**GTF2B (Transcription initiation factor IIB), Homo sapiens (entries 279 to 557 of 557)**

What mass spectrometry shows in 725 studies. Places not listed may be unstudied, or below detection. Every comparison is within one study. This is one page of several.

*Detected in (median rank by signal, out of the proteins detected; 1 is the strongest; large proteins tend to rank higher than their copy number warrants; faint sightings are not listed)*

blood neutrophils; no. 2500 of 4200 (4 studies, 420 to 3200)
tumor pericytes; no. 2800 of 5600 (1 study)
embryoid bodies; no. 3200 of 7200 (1 study)
lentoid bodies; no. 3500 of 8700 (1 study)
LM2 cells; no. 3300 of 7400 (1 study)
293T cells (Homo sapiens with Severe acute respiratory syndrome coronavirus 2); no. 3300 of 7600 (1 study)
OE33 cells; no. 2800 of 5500 (1 study)
prostate cancer cells; no. 3200 of 7100 (3 studies, 1100 to 3500)
A549-ACE2 cells; no. 2900 of 5700 (3 studies, 2400 to 3200)
C-28/I2 cells; no. 2400 of 3800 (1 study)
pancreatic islets; no. 3200 of 6900 (1 study)
HUVEC-CS cells; no. 2900 of 5900 (1 study)
HT-29 cells; no. 3500 of 8300 (4 studies, 2000 to 3900)
NCI-H838 cells; no. 2100 of 3100 (1 study)
SUP-T1 cells; no. 2100 of 3100 (1 study)
pluripotent stem cells; no. 2900 of 5600 (1 study)
SUM159PT cells; no. 2900 of 5600 (5 studies, 1500 to 3900)
Panc 10.05 cells; no. 2800 of 5500 (1 study)
THP-1 macrophages; no. 2900 of 5500 (6 studies, 1800 to 3600)
A375R cells; no. 2900 of 5600 (1 study)
1BR3-hTERT cells; no. 3300 of 7400 (1 study)
cartilage chondrocytes; no. 2100 of 3100 (1 study)
JeKo-1 cells; no. 2900 of 5500 (1 study)
PLB-985 cells; no. 3000 of 5900 (1 study)
ALL-SIL cells; no. 2200 of 3300 (1 study)
BT-549 cells; no. 3300 of 7000 (3 studies, 1900 to 3600)
2-cell embryo; no. 3000 of 6100 (1 study)
HPAF-II cells; no. 2700 of 4900 (1 study)
iPSC-derived cardiomyocytes; no. 3200 of 6500 (3 studies, 3000 to 4500)
Expi293F cells; no. 2300 of 3400 (1 study)
293T cells; no. 3400 of 7600 (1 study)
Caco-2 cells; no. 3400 of 7400 (1 study)
HD-MB03 cells; no. 2600 of 4300 (2 studies, 1900 to 3300)
stem cell-derived islets; no. 2700 of 4700 (1 study)
telencephalic organoids; no. 3000 of 5900 (1 study)
MIA PaCa-2 cells; no. 3100 of 6100 (9 studies, middle half 2600 to 3300)
OVSAHO cells; no. 2800 of 5000 (1 study)
pancreatic neuroendocrine neoplasm; no. 3300 of 7000 (1 study)
KG-1 cells; no. 3100 of 6000 (1 study)
MCF10A cells; no. 3400 of 7200 (5 studies, 3000 to 3800)
transplanted colon organoids; no. 3300 of 6700 (1 study)
colorectal adenoma; no. 3200 of 6300 (2 studies, 2900 to 3500)
NCI-H2030 cells; no. 3200 of 6200 (1 study)
pancreatic cancer cells; no. 3100 of 5900 (2 studies, 2600 to 3600)
K562 cells; no. 3200 of 6200 (20 studies, middle half 2000 to 3400)
skin; no. 2800 of 4700 (1 study)
MCF-7 cells; no. 3400 of 7200 (13 studies, middle half 2800 to 3600)
iPSC-derived midbrain progenitor cells; no. 3300 of 6700 (1 study)
pleura; no. 3000 of 5500 (1 study)
LM3 cells; no. 3000 of 5300 (1 study)
RPTEC/TERT1 cells; no. 2600 of 4000 (1 study)
dermal microvascular endothelial cells; no. 3300 of 6700 (2 studies, 3100 to 3500)
OCI-AML3 cells; no. 2700 of 4300 (3 studies, 1200 to 2800)
HFFF-TERT fibroblasts (Homo sapiens with human cytomegalovirus); no. 3100 of 5800 (1 study)
placenta barrier model; no. 3400 of 7000 (1 study)
COR-L24 cells; no. 3800 of 8500 (1 study)
A549-ACE2 cells (Homo sapiens with Severe acute respiratory syndrome coronavirus 2); no. 3100 of 5700 (3 studies, 2300 to 3500)
A549 cells (Homo sapiens with Severe acute respiratory syndrome coronavirus 2); no. 3200 of 6000 (2 studies, 2700 to 3600)
jejunal enteroids; no. 3400 of 6700 (1 study)
colorectal tumor; no. 3700 of 8000 (2 studies, 2700 to 4700)
neuroblastoma cells; no. 2500 of 3800 (1 study)
stem cell-derived cerebral organoids; no. 3100 of 5600 (1 study)
ChiPS4 cells; no. 2600 of 3900 (1 study)
vertebra; no. 3100 of 5700 (1 study)
induced pluripotent stem cells; no. 3600 of 7800 (11 studies, middle half 3000 to 3800)
lung tumor; no. 3400 of 6800 (2 studies, 3000 to 3900)
kidney tubulointerstitium; no. 3400 of 6800 (1 study)
mesenchymal stem cells; no. 3500 of 6900 (2 studies, 3100 to 3800)
LS1034 cells; no. 3700 of 7900 (1 study)
kidney tubular epithelial cells; no. 4000 of 9200 (1 study)
bronchial epithelial cells; no. 2600 of 3700 (1 study)
SK-N-SH cells (Homo sapiens with Severe acute respiratory syndrome coronavirus 2); no. 2900 of 4600 (1 study)
BT-20 cells; no. 3800 of 8100 (1 study)
TIG-3 cells; no. 3500 of 6700 (1 study)
T47D cells; no. 3200 of 5800 (2 studies, 2500 to 4000)
HFFF-TERT fibroblasts (Homo sapiens with Human betaherpesvirus 5); no. 3600 of 7000 (2 studies, 3100 to 4000)
esophagus; no. 3300 of 5900 (2 studies, 2700 to 3900)
cholangiocytes; no. 3700 of 7500 (1 study)
cerebral organoids; no. 3600 of 7200 (4 studies, 3500 to 3900)
HK-2 cells (Homo sapiens with Severe acute respiratory syndrome coronavirus 2); no. 2800 of 4300 (1 study)
aortic smooth muscle cells; no. 3100 of 5300 (1 study)
H9 embryonic stem cells; no. 2900 of 4600 (1 study)
brain endothelial cells; no. 4000 of 8500 (1 study)
osteoblasts; no. 3700 of 7100 (1 study)
retinal pigment epithelium; no. 3700 of 7100 (1 study)
breast; no. 3300 of 5900 (1 study)
endothelial colony forming cells; no. 4000 of 8300 (1 study)
glioma stem cells; no. 4100 of 8500 (2 studies, 3900 to 4200)
iPSC-derived cardiac cells; no. 3700 of 6800 (1 study)
NCI-H1975 cells; no. 3900 of 7900 (1 study)
SEM cells; no. 4000 of 8100 (1 study)
Capan-2 cells; no. 3100 of 4900 (1 study)
HMC3 cells; no. 4000 of 8100 (2 studies, 3900 to 4100)
dermal fibroblasts; no. 3500 of 6100 (4 studies, 3200 to 4900)
iPSC-derived midbrain dopaminergic neurons; no. 3700 of 6800 (2 studies, 2900 to 4500)
LNCaP cells; no. 3600 of 6600 (3 studies, 2100 to 3600)
HUVEC; no. 3600 of 6500 (5 studies, 3000 to 4200)
brain; no. 3600 of 6300 (1 study)
low-grade serous ovarian carcinoma cell lines; no. 3300 of 5500 (1 study)
fibroblasts (Homo sapiens with human cytomegalovirus); no. 3600 of 6600 (1 study)
Caco-2 cells (Homo sapiens with Severe acute respiratory syndrome coronavirus 2); no. 3100 of 4900 (3 studies, 3000 to 3500)
colorectal cancer organoids; no. 3600 of 6300 (2 studies, 3500 to 3700)
A-498 cells; no. 3900 of 7400 (1 study)
fibroblasts (Homo sapiens with Murine respirovirus); no. 3900 of 7300 (1 study)
cultured cancer cells; no. 4200 of 8300 (1 study)
iPSC-derived endothelial cells; no. 3700 of 6700 (1 study)
SK-N-BE(2) cells; no. 3700 of 6600 (2 studies, 3100 to 4400)
cortical organoids; no. 3600 of 6100 (1 study)
A549-ACE2 cells (Homo sapiens with Severe acute respiratory syndrome-related coronavirus); no. 3500 of 5700 (1 study)
urothelial cells; no. 4000 of 7500 (1 study)
SK-OV-3 cells; no. 3200 of 4900 (1 study)
metastatic pancreatic ductal adenocarcinoma tumor; no. 3900 of 7000 (1 study)
kidney endothelial cells; no. 4300 of 8500 (1 study)
dentate gyrus; no. 3200 of 4900 (1 study)
HFF-1 cells (Homo sapiens with Human betaherpesvirus 5); no. 3300 of 5100 (1 study)
HCCLM3 cells; no. 3500 of 5800 (1 study)
breast tumor; no. 3200 of 4900 (3 studies, 2400 to 3900)
ERα-CALUX cells; no. 3200 of 4700 (1 study)
aortic endothelial cells; no. 4300 of 8600 (1 study)
liver; no. 3400 of 5400 (5 studies, 2700 to 4000)
SK-N-BE(2)-C cells; no. 3200 of 4700 (1 study)
intestinal epithelial cell monolayers; no. 3500 of 5500 (1 study)
thoracic aorta; no. 3900 of 6800 (1 study)
lung endothelial cells; no. 4400 of 8500 (1 study)
iPSC-derived neurons; no. 3800 of 6600 (5 studies, 2400 to 4500)
DU145 cells; no. 3700 of 6200 (2 studies, 3100 to 4400)
HFFF-TERT fibroblasts; no. 3900 of 6900 (2 studies, 3500 to 4400)
differentiated neural progenitor cells; no. 3700 of 5900 (1 study)
PEO1 cells; no. 3800 of 6300 (1 study)
LGG275 astrocytoma cells; no. 3500 of 5300 (1 study)
HFFF-TERT fibroblasts (Homo sapiens with Vaccinia virus); no. 4000 of 6900 (2 studies, 3600 to 4400)
enteroids; no. 3800 of 6300 (1 study)
jejunal enterocytes; no. 3800 of 6200 (1 study)
NCI-H292 cells; no. 3700 of 6000 (1 study)
BE(2)-C cells; no. 4200 of 7400 (1 study)
Huh7 cells (Homo sapiens with MERS coronavirus); no. 4000 of 6900 (1 study)
PNT1A cells; no. 3500 of 5300 (1 study)
iPSC-derived retinal pigment epithelium; no. 4200 of 7600 (1 study)
foreskin fibroblasts; no. 4100 of 7200 (1 study)
iPSC-derived cortical neurons; no. 3600 of 5500 (2 studies, 3200 to 4000)
liver endothelial cells; no. 4500 of 8400 (1 study)
iPSC-derived myoblasts; no. 3700 of 5700 (1 study)
monocyte-derived macrophages; no. 3800 of 5800 (4 studies, 2500 to 4500)
urothelial cells (Homo sapiens with BK polyomavirus); no. 4300 of 7500 (1 study)
MCF7 and T47D cells; no. 4300 of 7400 (1 study)
WM239A cells; no. 4200 of 7200 (1 study)
brain organoids (Homo sapiens with Oropouche virus); no. 3600 of 5200 (1 study)
skin tumor; no. 4000 of 6500 (1 study)
blood outgrowth endothelial cells; no. 4600 of 8300 (1 study)
ovarian tumor; no. 4300 of 7300 (3 studies, 3400 to 5100)
iPSC-derived macrophages; no. 4300 of 7200 (2 studies, 2600 to 5900)
SW1990 cells; no. 4200 of 7000 (1 study)
SKOV3-IP1 cells; no. 4000 of 6300 (1 study)
umbilical vein endothelial cells; no. 3900 of 5900 (3 studies, 3600 to 3900)
cardiac endothelial cells; no. 4700 of 8400 (1 study)
GSC456 glioblastoma stem cells; no. 4300 of 7000 (1 study)
skin organoid epidermis; no. 4300 of 7100 (1 study)
kidney; no. 4100 of 6400 (1 study)
TT cells; no. 4700 of 8100 (1 study)
VCaP cells; no. 4100 of 6300 (2 studies, 3500 to 4800)
articular chondrocytes; no. 4500 of 7200 (1 study)
U-87 MG cells; no. 4700 of 7900 (2 studies, 4200 to 5200)
valve interstitial cells; no. 4600 of 7600 (1 study)
pericytes (Homo sapiens with Human immunodeficiency virus 1 with Severe acute respiratory syndrome coronavirus 2); no. 4400 of 6500 (1 study)
liver metastasis; no. 4600 of 7000 (1 study)
midbrain organoids; no. 4300 of 6300 (1 study)
colon goblet cells; no. 4500 of 6800 (1 study)
patient-derived tumoroids; no. 4400 of 6600 (1 study)
pericytes (Homo sapiens with Severe acute respiratory syndrome coronavirus 2); no. 4400 of 6500 (1 study)
Hep3B2.1-7 cells; no. 4500 of 6600 (1 study)
jejunal mucosa; no. 4400 of 6400 (1 study)
renal proximal tubular epithelial cells; no. 5200 of 7500 (1 study)
renal proximal tubular epithelial cells (Homo sapiens with BK polyomavirus); no. 5200 of 7500 (1 study)
MAST109 cells; no. 5600 of 8700 (1 study)
KCNR cells; no. 5800 of 8700 (1 study)
Mast97 cells; no. 5800 of 8700 (1 study)

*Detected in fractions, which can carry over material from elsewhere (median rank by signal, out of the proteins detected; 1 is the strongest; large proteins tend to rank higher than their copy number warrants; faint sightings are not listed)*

SU-DHL-5 cells, chromatin; no. 730 of 3400 (1 study)
K562 cells, lysosomes; no. 770 of 3700 (1 study)
fibroblasts, nucleus (Homo sapiens with Murine respirovirus); no. 1600 of 6600 (1 study)
fibroblasts, nucleus; no. 1700 of 6600 (1 study)

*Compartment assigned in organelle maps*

nucleus; NCI-H1568 cells, NCI-H1975 cells, NCI-H2009 cells, U2OS cells

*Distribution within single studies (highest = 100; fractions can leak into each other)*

RKO cells 100, induced pluripotent stem cells 60, HT-29 cells 54
HEL92.1.7 cells 100, MM1 cells 92, ML-2 cells 91, SD-1 cells 86, down to HL-60 cells 42
KYSE-270 cells 100, SU.86.86 cells 60, COR-L24 cells 45, TT cells 26
HCT116 cells 100, HEK293T cells 88, U2OS cells 74, RPE1 cells 57
A431 cells 100, SK-MEL-147 cells 94, LPS141 cells 60, Jurkat cells 54, down to MCF7 cells 23
HPAC cells 100, AsPC-1 cells 67, PANC-1 cells 63, Panc 10.05 cells 46, down to SW1990 cells 20
PH5CM-LTb1 cells 100, PH5CH-LTm cells 78, HepG2 cells 74, Huh-6 cells 74, down to Hep3B cells 48
ES-2 cells 100, JHOC-5 cells 83, A2780 cells 76, IGROV1 cells 71, down to SK-OV-3 cells 38

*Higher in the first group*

human A549 cells | NS1 G184R vs NS1 G184 virus (F103/M106 background) | quantified only in FM G184R (n=6)
human A549 cells | NS1 G184R vs NS1 G184 virus (dsRNA-binding mutant, F103/M106 background) | quantified only in dsRBD mutant FM G184R (n=6)
human Calu-3 lung adenocarcinoma cells | alpha variant SARS-CoV-2 (7 days) vs not infected | 1.4× (n=3)
colorectal cancer patient-derived organoid cells expanded in culture | interferon gamma (600 ng/ml, 48 h) vs DMSO vehicle control | 1.5× (n=3)
FACS-sorted erythroid cells from in vitro differentiation of human CD34+ hematopoietic stem and progenitor cells | orthochromatic stage vs polychromatophilic stage | 1.7× (n=4)
crude chromatin fraction of human HEK293 cells | heat shock vs control | 4× (n=3)
crude chromatin fraction of human HEK293 cells | heat shock followed by recovery vs control | 3.3× (n=3)
human HEK293T cells | chronic heat stress 39 °C for 1 day vs 37 °C, wild type | 2.4× (n=3)
human HEK293T cells | chronic heat stress 39 °C for 4 days vs 37 °C, wild type | 1.7× (n=3)
human HEK293T cells | chronic heat stress 39 °C for 1 day vs 37 °C, Hsp90α knockout | 1.5× (n=3)
human HEK293T cells | chronic heat stress 39 °C for 4 days vs 37 °C, Hsp90α knockout | 1.9× (n=3)
human HFF-1 foreskin fibroblasts | HCMV infection (48 h) vs mock, in wild-type cells | 1.8× (n=4)
human HFF-1 foreskin fibroblasts | HCMV infection (72 h) vs mock, in ZAP knockout cells | 1.9× (n=4)
human HFFF-TERT fibroblasts | MG132 (from 2 h after infection) vs no MG132, in vaccinia virus infection at 12 h | 1.4× (n=3)
human HFFF-TERT telomerase-immortalised foreskin fibroblasts | MVA infection with cytosine arabinoside (18 h) vs mock-infected | 1.4× (n=2)
human HT-1080 fibrosarcoma cells | elesclomol with CuCl2 vs vehicle (DMSO) | 2.1× (n=3)
human induced pluripotent stem cells 201B7 vs human dermal fibroblasts HDF1388 in culture | iPSC 201B7 vs parental dermal fibroblasts | 1.5× (n=3)
human iPSC-derived macrophages (KOLF2 line) differentiated in culture | LPS (6 h) vs unstimulated | 1.7× (n=3)
lysosomes isolated by Lyso-IP from human K562 CRISPRi cells (total lysosomal extract) | MYLIP knockdown vs non-targeting control | 1.3× (n=3)
liver tissue from patients with hepatocellular carcinoma | hepatocellular carcinoma tumor vs adjacent non-tumor tissue | 2× (n=124)
formalin-fixed paraffin-embedded liver tissue from patients with hepatocellular carcinoma | lymphocyte-rich hepatocellular carcinoma vs adjacent normal tissue | 2.4× (n=13)
human MDA-MB-231 breast cancer cells | Melbourne Medium vs conventional DMEM, both in 2D culture | 1.8× (n=4)
in vitro polarized macrophages derived from blood monocytes of healthy donors | M1 polarization (LPS + IFN-gamma) vs M2 polarization (IL-4 + IL-13) | 1.8× (n=3)
human PaTu-8902 pancreatic cancer cells | 5 uM brequinar (7 days) vs DMSO | 1.9× (n=3)
human SK-N-BE2 neuroblastoma cells | VZV infection (48 h) vs uninfected | 1.9× (n=12)
culture supernatant of human THP-1 cells | TNF plus cycloheximide (24 h) vs before treatment | quantified only in 24 h (n=4)
human THP-1 monocytic cells | 40 nM bis-HTE-dd-cGAMP for 18 h vs untreated | 1.6× (n=4)
PMA-differentiated human THP-1 macrophages | MVA infection (12 h) vs mock-infected (12 h) | 1.4× (n=2)
PMA-differentiated human THP-1 macrophages | MVA infection with cytosine arabinoside (12 h) vs mock-infected (12 h) | 1.6× (n=2)
PMA-differentiated human THP-1 macrophages | heat-inactivated MVA (12 h) vs mock-infected (12 h) | 1.8× (n=2)

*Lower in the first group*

human 22Rv1 prostate cancer cells vs human RWPE-1 benign prostate epithelial cells | 22Rv1 prostate cancer cells vs benign RWPE-1 cells, both in MEM | 1.6× (n=3)
human A549 cells | PR8 wild-type influenza A virus infection vs mock | 1.7× (n=6)
human A549 lung carcinoma cells | PRDX6 knockdown vs control siRNA | quantified only in Control (n=3)
primary B cells isolated from human peripheral blood and cultured | EBV infection (14 days) vs uninfected | 1.3× (n=3)
primary B cells isolated from human peripheral blood and cultured | EBV infection (28 days) vs uninfected | 1.4× (n=3)
brain organoids derived from human induced pluripotent stem cells | novel reassortant OROV infection vs mock | 1.9× (n=3)
10-week cortical organoids differentiated from human induced pluripotent stem cells vs human induced pluripotent stem cells (UCLiOO017-A-1 line) | cortical organoids (BrainPhys medium) vs undifferentiated iPSCs | 2.1× (n=3)
human HCC827 lung adenocarcinoma cells | gefitinib-resistant HCC827/GR vs parental HCC827 | 1.5× (n=3)
human HEK293 cells | MRPS31 knockout vs wild type | 1.6× (n=4)
human HEK293 cells | BI03058451 (1 µM, 24 h) vs DMSO | 1.3× (n=3)
human HEK293 cells | cycloheximide (100 µg/ml, 24 h) vs DMSO | 1.5× (n=3)
human HEK293 cells | CC-885 (1 µM, 24 h) vs DMSO | 1.3× (n=3)
human HEK293T cells | MARCHF6 knockout vs non-targeting control | 1.4× (n=3)
human hematopoietic stem cells cultured ex vivo | day 11 vs day 7 of culture | 3.6× (n=4)
human HMC3 microglial cells | narciclasine (24 h) vs DMSO | 1.8× (n=3)
NP-40-insoluble fraction of human IMR90 lung fibroblasts | replicative senescent vs proliferative | 1.5× (n=4)
proliferative early-passage human IMR90 lung fibroblasts | Inflachromene (5 days) vs untreated | 1.6× (n=3)
human hiPSC-derived Ngn2-induced neurons vs human hiPSCs | Ngn2-induced neurons (18 days) vs hiPSCs | 2.7× (n=2)
day-12 induced neurons derived from human H9 embryonic stem cells | ATG12 knockout vs wild type | 1.4× (n=3)
human Ff-I01 iPSCs differentiated into hepatocyte-like cells in 2D culture | day 11 of differentiation vs day 0 iPSCs | 1.4× (n=3)
human Ff-I01 iPSCs differentiated into hepatocyte-like cells in 2D culture | day 13 of differentiation vs day 0 iPSCs | 1.8× (n=3)
human Ff-I01 iPSCs differentiated into hepatocyte-like cells in 2D culture | day 17 of differentiation vs day 0 iPSCs | 2.1× (n=2)
human Ff-I01 iPSCs differentiated into hepatocyte-like cells in 2D culture | day 21 of differentiation vs day 0 iPSCs | 1.7× (n=3)
immortalized human KM155C25 skeletal muscle satellite cells | differentiation day 4 (96 h) vs proliferating myoblasts (day -1) | 1.3× (n=3)
human MDA-MB-231 breast cancer cells | palbociclib (7 days) vs DMSO, in serum-containing medium | 2.1× (n=2)
human MDA-MB-231 breast cancer cells | palbociclib (7 days) vs DMSO, serum-free medium for the last 24 h | 1.6× (n=3)
human MDA-MB-231 triple-negative breast cancer cells | radioresistant vs parental (radiosensitive) | 1.5× (n=3)
primary human myotubes differentiated in culture from skeletal muscle myoblasts in serum-free medium | day 10 vs day 1 of differentiation, with IGF1 | 3.2× (n=4)
human OCI-Ly18 diffuse large B cell lymphoma cells | EZH2 inhibitor vs DMSO | 1.5× (n=4)
human PC3 prostate cancer cells vs human RWPE-1 benign prostate epithelial cells | PC3 prostate cancer cells vs benign RWPE-1 cells, both in MEM | 2× (n=3)
human ReNcell neural stem cells differentiated into neurons | day 3 vs day 0 of neuronal induction, 2D culture | 1.5× (n=2)
human ReNcell neural stem cells differentiated into neurons | day 8 vs day 0 of neuronal induction, 2D culture | 1.8× (n=2)
human ReNcell neural stem cells differentiated into neurons | day 18 vs day 0 of neuronal induction, 2D culture | 1.9× (n=2)
human ReNcell neural stem cells differentiated into neurons | day 3 vs day 0 of neuronal induction, 3D culture | 1.4× (n=2); this study has 2 more such comparisons
human SH-SY5Y neuroblastoma cells | retinoic acid in 10% FBS for 6 days vs undifferentiated | 1.7× (n=3)
human THP-1 cells | Semliki Forest virus infection vs mock | 1.5× (n=4)

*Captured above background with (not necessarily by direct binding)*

BioID streptavidin pull-downs of BirA*-ARGLU1 from human Flp-In T-REx 293 cells vs streptavidin pull-downs of BirA* control from human Flp-In T-REx 293 cells | BirA*-ARGLU1 pull-down vs BirA* alone, both vehicle-treated | quantified only in ARGLU1 vehicle (n=2)
anti-FLAG pull-downs from doxycycline-induced human Flp-In T-REx 293 stable cell lines | FLAG-SMG5 pull-down vs FLAG control | quantified only in SMG5 bait (n=4)
streptavidin pull-downs from human HEK293 cells | EHMT2-BirA*Flag pull-down vs BirA*Flag alone | quantified only in EHMT2 BioID (n=3)
pull-downs with recombinant AMP-Rlig1 from lysates of human HEK293 Rlig1-knockout cells vs pull-downs with beads alone from lysates of human HEK293 Rlig1-knockout cells | AMP-Rlig1 pull-down vs bead control, unstressed cells | quantified only in AMP-Rlig1 (n=3)
pull-downs with recombinant K57A-Rlig1 from lysates of human HEK293 Rlig1-knockout cells vs pull-downs with beads alone from lysates of human HEK293 Rlig1-knockout cells | K57A-Rlig1 pull-down vs bead control, unstressed cells | quantified only in K57A-Rlig1 (n=3)
anti-FLAG pull-downs from human HEK293T cells treated with MG132 | FLAG-PPM1D-C pull-down vs mock control pull-down | 13× (n=3)
anti-GFP chromatin pull-downs from human HEK293T cells with doxycycline-induced GFP-tagged protein | ZBTB7A-GFP pull-down vs GFP alone | quantified only in ZBTB7A-GFP (n=2)
ChIP pull-downs of crosslinked chromatin from human Jurkat cells | MYB ChIP vs IgG ChIP, both DMSO-treated | 9.6× (n=4)
ChIP pull-downs of crosslinked chromatin from human Jurkat cells | MYB ChIP vs IgG ChIP, both dTAG-treated | 8.9× (n=4)
RIME pull-downs from human OCI-Ly7 lymphoma cells | anti-PCGF6 pull-down vs rabbit IgG, DMSO-treated cells | quantified only in PCGF6 DMSO (n=4)
streptavidin pull-downs from human U2OS cell lines stably expressing TurboID constructs | TurboID-PML wild type vs TurboID alone | quantified only in PML WT (n=3)
RIME chromatin pull-downs from human VCaP cells | SUMO2/3 pull-down vs IgG control pull-down, vehicle-treated | 18× (n=3)

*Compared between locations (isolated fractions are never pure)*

Homo sapiens | immortalized HCMEC/D3 cells vs primary HBMVEC | 1.7× higher (n=3)
Homo sapiens | hiPS cells vs HEK293 cells, both carrying inducible KRAB-dCas9 | 2.5× lower (n=3)
sorted cells of the IDH1-mutant astrocytoma-derived line LGG275 after growth factor withdrawal | CD44-negative GLAST-negative oligodendrocyte-like cells vs CD44-positive GLAST-positive astrocyte-like cells | 1.8× higher (n=3)
Homo sapiens | PC3 vs 22RV1 cells, both vehicle controls in full medium | 2× lower (n=2)
Homo sapiens | RKO cells vs iPSCs | 1.6× higher (n=3)

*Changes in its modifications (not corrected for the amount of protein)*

S70 phosphorylation (Q00403): human ML-1 cells | 10% serum (10 min) vs untreated | 1.5× lower (n=4)
S76 phosphorylation (Q00403): human SU-DHL-4 cells | additional 10% serum (10 min) vs untreated | 1.5× higher (n=4)
S92 phosphorylation (Q00403): human DLD-1 cells | 10% serum (10 min) vs untreated | 2.3× lower (n=4)
S92 phosphorylation (Q00403): human retinal pigment epithelial cells | USP7 inhibitor (2 h) vs untreated | 1.7× higher (n=3)
S92 phosphorylation (Q00403): human retinal pigment epithelial cells | USP7 inhibitor (4 h) vs untreated | 1.9× higher (n=2)
S92 phosphorylation (Q00403): human retinal pigment epithelial cells | okadaic acid vs untreated | 1.4× higher (n=3)
S92 phosphorylation (Q00403): human RPE1 epithelial cells | DYRK1B-SFB overexpression (doxycycline, 36 h) vs DYRK1B control line | 1.3× lower (n=2)